# Aurka (Aurora kinase A) in Rattus norvegicus [P59241]

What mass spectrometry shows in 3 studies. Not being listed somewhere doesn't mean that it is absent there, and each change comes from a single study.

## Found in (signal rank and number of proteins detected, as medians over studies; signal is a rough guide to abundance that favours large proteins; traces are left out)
  heart primordium — rank 3400 of 7200 (1 study)
  spermatocytes — rank 2900 of 4300 (1 study)
  primitive heart tube — rank 3900 of 7100 (1 study)
  INS-1E cells — rank 6900 of 10000 (1 study)

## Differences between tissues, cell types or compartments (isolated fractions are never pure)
  nucleus vs total lysate — Rattus norvegicus INS-1E cells — 2.9-fold higher (n=3)